# Mus musculus Abhd6 Monoacylglycerol lipase ABHD6 [Q8R2Y0]

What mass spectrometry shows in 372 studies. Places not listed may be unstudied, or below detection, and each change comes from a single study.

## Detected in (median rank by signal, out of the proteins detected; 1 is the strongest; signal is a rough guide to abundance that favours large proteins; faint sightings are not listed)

- muscle stem cells — rank 220 of 6900 (1 study)
- circle of Willis — rank 590 of 4000 (1 study)
- MIN6 cells — rank 880 of 5600 (2 studies, 660 to 1100)
- hippocampal neurons — rank 1000 of 7300 (2 studies, 430 to 1600)
- intestinal villus — rank 430 of 1000 (1 study)
- hippocampal CA pyramidal cell layer — rank 1100 of 3800 (1 study)
- pancreatic cancer organoids — rank 1300 of 5100 (1 study)
- cultured hippocampal neurons — rank 1300 of 4400 (1 study)
- colon epithelial cells — rank 1500 of 5800 (4 studies, 740 to 2000)
- mixed forebrain culture — rank 1100 of 3300 (1 study)
- cerebral microvessels — rank 950 of 2300 (1 study)
- intestinal epithelial cells — rank 1700 of 7300 (1 study)
- dentate gyrus granule cell layer — rank 1300 of 3700 (1 study)
- colon epithelium (Mus musculus with Citrobacter rodentium) — rank 1700 of 6300 (1 study)
- proximal colon — rank 1700 of 5900 (1 study)
- neural retina — rank 1700 of 6200 (2 studies, 1200 to 2200)
- pancreas — rank 1900 of 7400 (2 studies, 1600 to 2200)
- cortex — rank 1600 of 5400 (2 studies, 1300 to 1900)
- small intestine — rank 1700 of 6000 (2 studies, 1200 to 2300)
- cortico-hippocampal neurons — rank 1400 of 3800 (1 study)
- testis — rank 1700 of 5500 (8 studies, middle half 1400 to 2200)
- spinal cord stem cell cultures — rank 1600 of 4900 (1 study)
- spinal cord neural stem cells — rank 1700 of 5400 (1 study)
- subcutaneous adipose tissue — rank 2200 of 8700 (1 study)
- hepatocytes — rank 2000 of 7100 (2 studies, 1900 to 2100)
- ileum — rank 1900 of 6100 (1 study)
- retina — rank 1800 of 5400 (6 studies, 1600 to 2600)
- gastric epithelial cells — rank 1600 of 4400 (1 study)
- small intestine epithelium — rank 1600 of 4200 (2 studies, 1200 to 2000)
- astrocytes — rank 2100 of 6800 (2 studies, 1200 to 2900)
- corpus callosum — rank 1800 of 5100 (2 studies)
- olfactory bulb — rank 1700 of 4800 (2 studies)
- prefrontal cortex — rank 1900 of 5600 (4 studies, 1800 to 2900)
- cerebral cortex — rank 1800 of 5000 (13 studies, middle half 1500 to 2200)
- primary neurons — rank 2500 of 9200 (1 study)
- cecum — rank 1700 of 4200 (1 study)
- intestine — rank 1900 of 5300 (2 studies, 1400 to 2400)
- striatum — rank 2000 of 6100 (6 studies, 1100 to 2600)
- hippocampus — rank 1700 of 4300 (38 studies, middle half 1500 to 2000)
- liver-recruited macrophages — rank 1800 of 4600 (1 study)
- paw skin — rank 2300 of 6900 (2 studies, 2200 to 2400)
- colon — rank 2200 of 6100 (6 studies, 1500 to 3100)
- Y1 cells — rank 1600 of 3400 (1 study)
- brain — rank 2000 of 5400 (39 studies, middle half 1600 to 2300)
- forebrain excitatory neurons — rank 1900 of 4700 (1 study)
- intestinal crypts — rank 1700 of 3800 (2 studies, 1400 to 2000)
- gonadal white adipocytes — rank 2500 of 7600 (1 study)
- brain endothelial cells — rank 2100 of 5500 (3 studies, 2100 to 2700)
- cortical thymic epithelial cells — rank 1600 of 2900 (1 study)
- visceral adipose tissue — rank 2800 of 8700 (1 study)
- cerebellum — rank 2400 of 6300 (6 studies, 1500 to 3000)
- dorsal root ganglion — rank 2700 of 7900 (3 studies, 1400 to 3000)
- adipose tissue — rank 2400 of 6500 (1 study)
- KPK cells — rank 1800 of 3700 (1 study)
- full-grown oocytes — rank 1900 of 3800 (2 studies, 1600 to 2100)
- Neuro-2a cells — rank 2600 of 7200 (2 studies, 2500 to 2700)
- B cells — rank 2600 of 7000 (2 studies, 1200 to 3900)
- B16 cells — rank 2300 of 5600 (1 study)
- liver — rank 2300 of 5300 (64 studies, middle half 1600 to 2900)
- frontal cortex — rank 2300 of 5400 (2 studies, 1600 to 3000)
- brown adipose tissue — rank 2300 of 5300 (6 studies, 1000 to 3600)
- large intestine — rank 2700 of 7300 (1 study)
- mini-oocytes — rank 2500 of 6000 (1 study)
- brainstem — rank 2300 of 5000 (2 studies, 2200 to 2300)
- stomach — rank 2900 of 7700 (3 studies, 2400 to 4600)
- nucleus accumbens — rank 2400 of 5400 (1 study)
- saliva — rank 1700 of 2700 (1 study)
- hypothalamus — rank 2800 of 6700 (4 studies, 2100 to 3100)
- jejunum — rank 3000 of 7600 (2 studies, 2400 to 3500)
- cortical neurons — rank 2500 of 5500 (6 studies, 1500 to 3100)
- pancreatic islets — rank 2900 of 7200 (4 studies, 1800 to 3400)
- spinal cord — rank 2500 of 5300 (2 studies, 2200 to 2800)
- KP-1 cells — rank 2100 of 3600 (1 study)
- Purkinje cells — rank 1800 of 2600 (1 study)
- hepatoma cells — rank 3200 of 8600 (1 study)
- dentate gyrus — rank 2400 of 4700 (1 study)
- cultured microglia — rank 3000 of 7000 (1 study)
- C2C12 cells — rank 2800 of 6100 (2 studies, 2300 to 3300)
- lung fibroblasts — rank 3100 of 7100 (1 study)
- cortical cultures (Mus musculus with Human alphaherpesvirus 1) — rank 2300 of 4100 (1 study)
- neural stem cells — rank 3000 of 6500 (2 studies, 2100 to 3900)
- primary hepatocytes — rank 2600 of 4900 (2 studies, 1900 to 3300)
- bEnd.3 cells — rank 2700 of 5300 (2 studies, 2000 to 3400)
- pancreatic cancer cells — rank 3100 of 7100 (1 study)
- liver endothelial cells — rank 2400 of 4100 (1 study)
- distal colon — rank 2900 of 6000 (1 study)
- oocytes — rank 2300 of 3700 (1 study)
- thalamus — rank 3500 of 8800 (1 study)
- epididymal white adipose tissue — rank 3000 of 6200 (3 studies)
- small cell lung cancer cells — rank 2900 of 5700 (1 study)
- kidney — rank 2900 of 5500 (14 studies, middle half 2100 to 4100)
- forebrain — rank 3400 of 7600 (1 study)
- kidney medullary cells — rank 2600 of 4200 (1 study)
- intestinal organoids — rank 2900 of 5300 (2 studies, 2600 to 3200)
- ovary — rank 3300 of 6900 (2 studies, 2700 to 4000)
- liver sinusoidal endothelial cells — rank 3300 of 6500 (1 study)
- heart — rank 2800 of 4800 (3 studies, 1300 to 3300)
- gonadal adipose tissue — rank 3300 of 6400 (1 study)
- embryonic fibroblasts — rank 3400 of 6800 (9 studies, middle half 3200 to 4500)
- cortical cultures — rank 2700 of 4200 (1 study)
- subcutaneous white adipose tissue — rank 3500 of 7100 (2 studies, 3400 to 3600)
- activated B cells — rank 3700 of 7800 (2 studies, 2900 to 4500)
- quadriceps muscle — rank 2700 of 4000 (1 study)
- marginal zone B cells — rank 3000 of 4900 (1 study)
- splenic marginal zone B cells — rank 3000 of 4900 (1 study)
- glomerulus — rank 2800 of 4200 (1 study)
- kidney tubules — rank 3400 of 6100 (2 studies, 3300 to 3500)
- GT1-7 cells — rank 2800 of 4200 (1 study)
- cortical GFP-negative cells — rank 3000 of 4700 (1 study)
- microglia — rank 3600 of 6700 (6 studies, 1700 to 4100)
- spleen B cells — rank 3400 of 5900 (2 studies)
- blastocyst — rank 2900 of 4200 (1 study)
- heart left ventricle — rank 3300 of 5000 (1 study)
- glomeruli — rank 4500 of 9700 (1 study)
- fibroblasts — rank 4200 of 7900 (1 study)
- LM3 cells — rank 3600 of 5800 (1 study)
- CD8+ T cells — rank 4100 of 7700 (3 studies, 3800 to 4500)
- embryo head — rank 4200 of 7400 (1 study)
- γδT17 cells — rank 3800 of 6100 (1 study)
- lung — rank 4700 of 9100 (3 studies, 2600 to 4900)
- iKras PDAC cells — rank 3500 of 5100 (1 study)
- neural progenitor cells — rank 3900 of 6300 (1 study)
- pericytes — rank 3500 of 5000 (1 study)
- spleen — rank 4500 of 8200 (6 studies, 3200 to 6200)
- Hepa 1-6 cells — rank 4400 of 7800 (1 study)
- sciatic nerve — rank 4200 of 7000 (3 studies, 4100 to 4300)
- B16-F10 cells — rank 4300 of 7400 (1 study)
- embryonic stem cells — rank 4000 of 6200 (2 studies, 2300 to 5600)
- Th2 cells — rank 4300 of 7200 (2 studies, 4200 to 4500)
- hematopoietic progenitor cells — rank 4200 of 6600 (1 study)
- cortical astrocytes — rank 4200 of 6500 (1 study)
- CD4+ T cells — rank 4400 of 7200 (4 studies, 3800 to 4800)
- thoracic aorta — rank 4700 of 7900 (1 study)
- MutuDC cells — rank 4300 of 6400 (1 study)
- BV-2 cells — rank 5000 of 8100 (1 study)
- podocytes — rank 4800 of 7400 (1 study)
- lymph node T cells — rank 4700 of 7000 (1 study)
- T cells — rank 5000 of 7400 (1 study)
- thymus — rank 5200 of 7900 (2 studies, 5100 to 5200)

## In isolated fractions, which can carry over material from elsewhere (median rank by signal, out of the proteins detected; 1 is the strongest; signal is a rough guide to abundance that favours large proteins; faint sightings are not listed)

- intestine, integral membranes — rank 180 of 1900 (1 study)
- placenta, extracellular vesicles — rank 320 of 1200 (1 study)
- cerebral cortex, synaptosomes — rank 1100 of 6400 (2 studies, 1000 to 1200)
- brain, membranes — rank 930 of 4300 (2 studies, 730 to 1100)
- hippocampus, synaptosomes — rank 1100 of 5000 (3 studies, 970 to 1100)
- cortical neuron soma, soma — rank 1200 of 5800 (1 study)
- striatum, synaptosomes — rank 1400 of 7800 (1 study)
- cerebral cortex, synaptoneurosomes — rank 1600 of 8600 (1 study)
- cortical neuron neurites, neurites — rank 1200 of 4500 (1 study)
- brain, synaptoneurosomes — rank 1200 of 4300 (1 study)
- small intestinal epithelial cells, membranes — rank 1500 of 6400 (1 study)
- brain microvessels, microvascular fragments — rank 1900 of 9100 (1 study)
- cerebral cortex, cytosol — rank 1800 of 8200 (1 study)
- mesothelial cells, membranes — rank 1600 of 6000 (1 study)
- liver, cytoplasm — rank 1800 of 6600 (1 study)
- hippocampus, cytosol — rank 2000 of 7800 (1 study)
- liver, nuclear extract — rank 1900 of 6500 (1 study)
- C2C12 cells, cytoplasm — rank 2100 of 6900 (1 study)

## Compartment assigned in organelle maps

- endoplasmic reticulum and golgi apparatus (UniProt gives late endosome membrane and lysosome) — E14TG2a cells
- endoplasmic reticulum (UniProt gives late endosome membrane and lysosome) — cortical neurons

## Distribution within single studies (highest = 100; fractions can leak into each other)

- kidney 100, spleen 20
- cultured microglia 100, microglia 78, BV-2 cells 26
- liver 100, brain 99, kidney 48
- small intestine 100, brain 86, stomach 54, large intestine 49, down to kidney 17
- dorsal spinal cord 100, paw skin 72, dorsal root ganglion 66, sciatic nerve 31
- fractions of neural stem cells: nucleus 100, whole 81, cytosol 24

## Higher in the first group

- activated vs naive [primary B cells from mouse lymph nodes]: 2.8× (n=3)
- anti-CD40 + IL-4 (40 h) vs naive [B cells purified from lymph nodes of adult C57BL/6 mice]: 1.7× (n=3)
- anti-IgM (40 h) vs naive [B cells purified from lymph nodes of adult C57BL/6 mice]: 6.5× (n=3)
- anti-IgM + anti-CD40 (40 h) vs naive [B cells purified from lymph nodes of adult C57BL/6 mice]: 3.4× (n=3)
- anti-IgM + anti-CD40 + IL-4 (40 h) vs naive [B cells purified from lymph nodes of adult C57BL/6 mice]: 3.7× (n=3)
- anti-IgM + IL-4 (40 h) vs naive [B cells purified from lymph nodes of adult C57BL/6 mice]: 4.6× (n=3)
- GATA-2 -77 enhancer mutant vs wild type [FACS-sorted blood progenitor cells from mice]: 5.6× (n=3)
- Compound 27 Elovl1 inhibitor (7 days) vs vehicle [membrane fraction of bone marrow cells from INR leukemic mice co-cultured with bone marrow endothelial cells]: 2.6× (n=3)
- 4 weeks vs 1 week of age [brain of C57BL/6J mice]: 1.6× (n=9)
- Mtch2 siRNA knockdown vs control siRNA [mitochondria isolated from immortalized mouse brown adipocytes differentiated in culture]: 1.8× (n=4)
- cold (6 °C) for 7 days vs thermoneutrality (30 °C) [crude mitochondrial fraction from brown adipose tissue of adult mice]: quantified only in cold 7 d (n=3)
- CD3/CD28 activation for 48 h vs non-stimulated, empty vector [primary CD4+ T cells from mice transduced with an empty vector]: 1.9× (n=4)
- PD184352 (2 uM) vs no inhibitor, both GP33-stimulated for 24 h [CD8 T cells sorted from lymph nodes of P14 TCR-transgenic mice after in vitro peptide stimulation]: 1.6× (n=3)
- differentiated enterocyte-like state (Wnt inhibition with IWP-2) vs crypt-like state (Wnt stimulation with CHIR99021) [mini-gut organoids grown from mouse Lgr5+ intestinal stem cells in Matrigel]: 1.8× (n=3)
- differentiated (Wnt inhibition, IWP-2) vs crypt-like (Wnt stimulation, CHIR99021) [mini-gut organoids grown in Matrigel from mouse Lgr5+ intestinal stem cells]: 1.8× (n=3)
- Foxn1 overexpression vs GFP control, both in normoxia [cultured mouse keratinocytes co-cultured with dermal fibroblasts]: 4.6×
- Foxn1 overexpression vs GFP control, both in hypoxia [cultured mouse keratinocytes co-cultured with dermal fibroblasts]: 3.5×
- high-fat diet alternating with ketogenic diet vs high-fat diet alone [liver of adult male C57BL/6J mice]: 1.6× (n=2)
- lanifibranor (30 mg/kg, 21 days) vs vehicle [liver of female Lal-/- (lysosomal acid lipase-deficient) mice]: 2.9× (n=4)
- liver-specific Lonp1 knockout vs wild type [liver of mice]: 1.7× (n=3)
- cold (5 °C) vs thermoneutral (30 °C), 3 weeks [liver of male C57BL/6J mice]: 1.6× (n=8)
- partial hepatectomy vs control [liver of mice]: 2× (n=7)
- osmotic stress (sucrose 450 mosm/L, 24 h) vs control medium, both mock transfected [mouse embryonic fibroblast (MEF) cells]: 1.6× (n=5)
- tirapazamine-resistant subline (kept in 5 µM tirapazamine) vs parental line [mouse MH22a hepatoma cells]: 1.3× (n=3)
- postnatal day 5 vs day 2 [oocytes isolated from mouse ovaries]: 2.2× (n=6)
- postnatal day 15 vs day 10 [oocytes isolated from mouse ovaries]: 2× (n=6)
- beta-cell Vps41 knockout vs floxed control [pancreatic islets of female mice]: 2× (n=3)
- high-fat diet, L-NAME and chronic hypoxia vs standard chow diet [right ventricle of adult mice]: 1.6× (n=4)
- dietary restriction vs ad libitum feeding [small intestinal crypts of young mice]: 1.7× (n=4)
- 4 weeks vs 1 week of age [spleen of C57BL/6J mice]: 1.9× (n=10)
- high-fat diet vs control diet [subcutaneous white adipose tissue of adult male C57BL/6 mice]: 2× (n=6)
- cold (5 °C) vs thermoneutral (30 °C), 3 weeks [subcutaneous white adipose tissue of male C57BL/6J mice]: 2.5× (n=5)
- NHWD870 (4 mg/kg, 3 weeks) vs untreated [testis of six-week-old male C57 mice]: 1.4× (n=3)
- 5% protein vs 20% protein diet, both high-carbohydrate, wild type [white adipose tissue of mice]: 1.6× (n=4)

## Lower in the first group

- TLR9 ligand added vs none, in wild-type B cells stimulated with anti-IgM and anti-CD40 [splenic CD23+ B cells from mice, purified and stimulated in vitro]: 2.8× (n=4)
- TLR9 ligand added vs none, in Rock1 knockout B cells stimulated with anti-IgM and anti-CD40 [splenic CD23+ B cells from mice, purified and stimulated in vitro]: 2.9× (n=4)
- Emc3 knockout vs floxed control [brown adipose tissue of mice]: 1.8× (n=3)
- Clpp knockout vs control, both with non-targeting siRNA [immortalized mouse embryonic fibroblasts]: quantified only in control (n=3)
- Lonp1 siRNA knockdown (48 h) vs non-targeting siRNA [immortalized mouse embryonic fibroblasts]: quantified only in control (n=3)
- Clpp knockout plus Lonp1 knockdown vs control [immortalized mouse embryonic fibroblasts]: quantified only in control (n=3)
- muscle-specific Taz knockout vs wild type, both on high-fat control diet [gastrocnemius muscle of adult male mice]: 1.6× (n=5)
- 6-AN/Cys@ZIF-8 (24 h) vs untreated [mouse Hepa1-6 hepatoma cells]: 1.6× (n=4)
- hepatocyte Tsc1 knockout vs wild type [livers of adult female mice after 24 h fasting]: 1.4× (n=4)
- hepatocyte Tsc1 knockout with RagA GTP vs wild type [livers of adult female mice after 24 h fasting]: 2× (n=4)
- Suox knockout vs wild type [liver of mice]: 1.8× (n=5)
- C26 tumour-bearing cachexia vs PBS control, both vehicle-treated [liver of adult male CD2F1 mice]: 1.7× (n=4)
- 4F mini-oocytes (day 21) vs in vivo fully grown oocytes [oocyte-like cells (mini-oocytes) induced in culture from mouse embryonic stem cells vs fully grown oocytes collected from ovaries of mice]: 2× (n=3)
- rod-specific Vhl knockout vs control [outer nuclear layer of retinas from 2.5-month-old mice]: 1.5× (n=6)

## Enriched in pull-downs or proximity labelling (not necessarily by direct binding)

- C15-TurboID proximity labeling vs 802-TurboID control [streptavidin pull-downs from mouse cells expressing ectromelia virus C15 protein constructs]: quantified only in Turbo-C15 (n=5)
- RACK2 pull-down vs beads without RACK2 [pull-downs with avidin beads from mouse liver lysate]: 4.2× (n=2)

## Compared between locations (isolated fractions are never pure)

- brain capillary fraction vs whole brain lysate [Mus musculus]: 2× higher (n=4)
- cerebellum vs hippocampus, males [Mus musculus synaptic membranes]: 1.7× lower (n=4)
- dorsal spinal cord vs dorsal root ganglia [Mus musculus]: 1.5× higher (n=6)
- villi vs crypts, both pair-fed [Mus musculus]: 4× higher (n=7)
- kidney vs brain [Mus musculus]: 2.1× lower (n=2)
- kidney vs liver, ZT4 [Mus musculus nuclear extract]: 2.5× lower (n=3)
- kidney vs liver, ZT7 [Mus musculus nuclear extract]: 3.7× lower (n=3)
- lobule layer 8 vs lobule layer 1 [hepatocytes sorted by CD73 and E-cadherin from mouse liver]: 2.5× lower (n=5)
- lung vs kidney [Mus musculus]: quantified only in kidney (n=3)
- lung vs liver, ZT7 [Mus musculus nuclear extract]: 4.4× lower (n=3)
- nucleus vs cytosol [mouse neural stem cells]: 4× higher (n=4)
- pDC vs cDC1 [Mus musculus]: 4.7× higher (n=4)
- pDC vs cDC2 [Mus musculus]: 2× higher (n=4)